BT_3469, Probable secreted glycosyl hydrolase in Bacteroides thetaiotaomicron

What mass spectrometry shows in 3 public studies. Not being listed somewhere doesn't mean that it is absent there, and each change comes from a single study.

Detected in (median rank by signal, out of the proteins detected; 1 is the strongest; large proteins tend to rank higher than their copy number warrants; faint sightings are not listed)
* cultured cells [no. 910 of 1900 (2 studies, 450 to 1400)]

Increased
* whole cells of Bacteroides thetaiotaomicron VPI-5482 | BT1221 (G6PDH) deletion vs wild type | 1.7× (n=6)
* whole cells of Bacteroides thetaiotaomicron VPI-5482 | rokA (glucokinase) deletion vs wild type | 7.7× (n=5)
* whole cells of Bacteroides thetaiotaomicron VPI-5482 | rokA deletion in ppGpp0 background vs ppGpp0 alone | 6.5× (n=6)

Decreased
* Bacteroides thetaiotaomicron grown anaerobically in mGAM medium | co-culture with Agathobacter rectalis vs mono-culture | 2.1× (n=4)